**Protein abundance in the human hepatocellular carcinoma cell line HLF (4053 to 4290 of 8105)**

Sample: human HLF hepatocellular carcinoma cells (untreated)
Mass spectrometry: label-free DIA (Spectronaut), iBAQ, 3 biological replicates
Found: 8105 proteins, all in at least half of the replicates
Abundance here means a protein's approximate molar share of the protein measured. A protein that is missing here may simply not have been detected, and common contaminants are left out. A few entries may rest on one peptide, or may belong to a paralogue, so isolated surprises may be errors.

4053. IMPACT | 9 ppm
4054. VPS33B | 9 ppm
4055. SOWAHC | 9 ppm
4056. PIGU | 9 ppm
4057. WDR70 | 9 ppm
4058. SFSWAP | 9 ppm
4059. NME6 | 9 ppm
4060. ALG12 | 9 ppm
4061. DNAJB2 | 9 ppm
4062. IL6ST | 9 ppm
4063. GTF3C4 | 9 ppm
4064. COQ5 | 9 ppm
4065. STK26 | 9 ppm
4066. CDC42EP3 | 9 ppm
4067. ZNF579 | 9 ppm
4068. NEDD1 | 9 ppm
4069. MAN1B1 | 9 ppm
4070. CMTM6 | 9 ppm
4071. ACD | 8.9 ppm
4072. B4GAT1 | 8.9 ppm
4073. PPIP5K2 | 8.9 ppm
4074. PDS5B | 8.9 ppm
4075. CARD19 | 8.9 ppm
4076. STK25 | 8.9 ppm
4077. SLC4A2 | 8.9 ppm
4078. PCIF1 | 8.9 ppm
4079. NDE1 | 8.9 ppm
4080. UBTD1 | 8.9 ppm
4081. POGZ | 8.9 ppm
4082. NT5C3B | 8.9 ppm
4083. ECSIT | 8.9 ppm
4084. COX19 | 8.9 ppm
4085. STXBP4 | 8.9 ppm
4086. PARP2 | 8.9 ppm
4087. CCDC51 | 8.9 ppm
4088. RELL1 | 8.9 ppm
4089. CALCOCO2 | 8.9 ppm
4090. METTL13 | 8.9 ppm
4091. SHPK | 8.9 ppm
4092. RAF1 | 8.8 ppm
4093. INTS3 | 8.8 ppm
4094. MTRR | 8.8 ppm
4095. UBAC2 | 8.8 ppm
4096. AGPAT1 | 8.8 ppm
4097. PANK4 | 8.8 ppm
4098. AFDN | 8.8 ppm
4099. VPS11 | 8.8 ppm
4100. AKR7A3 | 8.8 ppm
4101. CLIP2 | 8.8 ppm
4102. YIPF6 | 8.8 ppm
4103. ISG20 | 8.8 ppm
4104. RTL8A | 8.8 ppm
4105. UBQLN4 | 8.8 ppm
4106. CUL4A | 8.7 ppm
4107. AFG2B | 8.7 ppm
4108. EXOG | 8.7 ppm
4109. GRN | 8.7 ppm
4110. BLOC1S2 | 8.7 ppm
4111. IPO11 | 8.7 ppm
4112. PBX2 | 8.7 ppm
4113. ARFGEF1 | 8.7 ppm
4114. PDLIM2 | 8.7 ppm
4115. PPP4R3B | 8.7 ppm
4116. ASF1A | 8.7 ppm
4117. RABL3 | 8.7 ppm
4118. XPA | 8.7 ppm
4119. INCENP | 8.7 ppm
4120. GEMIN8 | 8.7 ppm
4121. PDPK1 | 8.7 ppm
4122. DERPC | 8.7 ppm
4123. MON2 | 8.7 ppm
4124. MAX | 8.7 ppm
4125. KBTBD4 | 8.7 ppm
4126. CCNH | 8.7 ppm
4127. AKT1 | 8.7 ppm
4128. RFTN1 | 8.7 ppm
4129. SPAST | 8.7 ppm
4130. DUS2 | 8.7 ppm
4131. CNOT7 | 8.6 ppm
4132. MTOR | 8.6 ppm
4133. TTI2 | 8.6 ppm
4134. ORMDL3 | 8.6 ppm
4135. TRIM47 | 8.6 ppm
4136. RSF1 | 8.6 ppm
4137. AKAP10 | 8.6 ppm
4138. GGPS1 | 8.6 ppm
4139. CIAO2A | 8.6 ppm
4140. CDC26 | 8.6 ppm
4141. TARBP2 | 8.6 ppm
4142. YIF1A | 8.6 ppm
4143. JUNB | 8.6 ppm
4144. NAA35 | 8.6 ppm
4145. AGFG2 | 8.6 ppm
4146. ANKRD28 | 8.6 ppm
4147. ZC3H4 | 8.6 ppm
4148. MEPCE | 8.6 ppm
4149. MKLN1 | 8.6 ppm
4150. ARAP1 | 8.6 ppm
4151. ZFAND6 | 8.6 ppm
4152. TBC1D13 | 8.6 ppm
4153. KIF15 | 8.6 ppm
4154. PNMA1 | 8.5 ppm
4155. USP11 | 8.5 ppm
4156. FAM50B | 8.5 ppm
4157. MAP3K20 | 8.5 ppm
4158. TBC1D17 | 8.5 ppm
4159. ANAPC5 | 8.5 ppm
4160. COG1 | 8.5 ppm
4161. ERGIC2 | 8.5 ppm
4162. ECD | 8.5 ppm
4163. FLCN | 8.5 ppm
4164. HSP90AA4P | 8.5 ppm
4165. SPATA20 | 8.5 ppm
4166. SETD7 | 8.5 ppm
4167. FAM91A1 | 8.5 ppm
4168. RPL22L1 | 8.5 ppm
4169. NVL | 8.5 ppm
4170. SLC1A4 | 8.5 ppm
4171. GDAP1 | 8.4 ppm
4172. SMPD4 | 8.4 ppm
4173. FDX1 | 8.4 ppm
4174. PTGR2 | 8.4 ppm
4175. DOCK10 | 8.4 ppm
4176. ANKLE2 | 8.4 ppm
4177. INTS11 | 8.4 ppm
4178. GTF2E2 | 8.4 ppm
4179. SDAD1 | 8.4 ppm
4180. RABGEF1 | 8.4 ppm
4181. WDR6 | 8.4 ppm
4182. CYTH3 | 8.4 ppm
4183. CTDP1 | 8.4 ppm
4184. POU6F1 | 8.4 ppm
4185. NUP188 | 8.4 ppm
4186. RBMX2 | 8.4 ppm
4187. CLASP2 | 8.4 ppm
4188. FMNL2 | 8.4 ppm
4189. ASCC3 | 8.4 ppm
4190. MIF4GD | 8.3 ppm
4191. MAPK7 | 8.3 ppm
4192. GPX1 | 8.3 ppm
4193. KIF1B | 8.3 ppm
4194. NEMF | 8.3 ppm
4195. CNN1 | 8.3 ppm
4196. FTSJ1 | 8.3 ppm
4197. EML3 | 8.3 ppm
4198. BORCS6 | 8.3 ppm
4199. UGCG | 8.3 ppm
4200. ESS2 | 8.3 ppm
4201. CSTF2T | 8.3 ppm
4202. ATXN3 | 8.3 ppm
4203. HAUS1 | 8.3 ppm
4204. GOLPH3L | 8.3 ppm
4205. GNPAT | 8.3 ppm
4206. PPP2CA | 8.3 ppm
4207. PCID2 | 8.3 ppm
4208. SIRT5 | 8.2 ppm
4209. IQGAP3 | 8.2 ppm
4210. SDF2 | 8.2 ppm
4211. BCL7C | 8.2 ppm
4212. TCP11L1 | 8.2 ppm
4213. KIF1C | 8.2 ppm
4214. CDC42BPB | 8.2 ppm
4215. CHD1 | 8.2 ppm
4216. NGLY1 | 8.2 ppm
4217. POLE4 | 8.2 ppm
4218. SELENOS | 8.2 ppm
4219. TDRKH | 8.2 ppm
4220. CYB5R4 | 8.2 ppm
4221. STAG2 | 8.2 ppm
4222. EPB41L3 | 8.2 ppm
4223. RPP40 | 8.2 ppm
4224. CPD | 8.2 ppm
4225. FRA10AC1 | 8.2 ppm
4226. NSMCE3 | 8.2 ppm
4227. UQCC1 | 8.2 ppm
4228. MAN2A1 | 8.1 ppm
4229. TNPO3 | 8.1 ppm
4230. ZC3H7B | 8.1 ppm
4231. CYP20A1 | 8.1 ppm
4232. ELOA | 8.1 ppm
4233. HMG20A | 8.1 ppm
4234. DNTTIP1 | 8.1 ppm
4235. CHAF1A | 8.1 ppm
4236. STK17A | 8.1 ppm
4237. SP1 | 8.1 ppm
4238. NPTN | 8.1 ppm
4239. POM121C | 8.1 ppm
4240. APPL2 | 8 ppm
4241. AASS | 8 ppm
4242. EFL1 | 8 ppm
4243. OTULIN | 8 ppm
4244. PEX11B | 8 ppm
4245. TRIP11 | 8 ppm
4246. RBM6 | 8 ppm
4247. ERI3 | 8 ppm
4248. GLIPR1 | 8 ppm
4249. TULP3 | 8 ppm
4250. HSD17B8 | 8 ppm, seen in 2 of 3
4251. IFIT5 | 8 ppm
4252. PFN3 | 8 ppm
4253. ZC2HC1A | 8 ppm
4254. YIPF3 | 7.9 ppm
4255. ERG28 | 7.9 ppm
4256. TPRG1L | 7.9 ppm
4257. TUBGCP3 | 7.9 ppm
4258. PSMC3IP | 7.9 ppm
4259. ZNHIT6 | 7.9 ppm
4260. DDX49 | 7.9 ppm
4261. TRIM5 | 7.9 ppm
4262. MYO1A | 7.9 ppm
4263. FNBP4 | 7.9 ppm
4264. KIAA1191 | 7.9 ppm
4265. CD46 | 7.9 ppm
4266. STK3 | 7.8 ppm
4267. OBSL1 | 7.8 ppm
4268. SPATA33 | 7.8 ppm
4269. CFAP298 | 7.8 ppm
4270. MSH3 | 7.8 ppm
4271. PPP1R21 | 7.8 ppm
4272. PRKCD | 7.8 ppm
4273. PDRG1 | 7.8 ppm
4274. PLD1 | 7.8 ppm
4275. MLST8 | 7.8 ppm
4276. ARIH1 | 7.8 ppm
4277. MRPL52 | 7.8 ppm
4278. SRC | 7.8 ppm
4279. PCCA | 7.8 ppm
4280. USE1 | 7.8 ppm
4281. DBT | 7.8 ppm
4282. SYNPO | 7.8 ppm
4283. BPNT2 | 7.7 ppm
4284. AURKAIP1 | 7.7 ppm
4285. SYNM | 7.7 ppm
4286. EXOC8 | 7.7 ppm
4287. ANAPC16 | 7.7 ppm
4288. ERCC3 | 7.7 ppm
4289. CASP4 | 7.7 ppm
4290. IFT22 | 7.7 ppm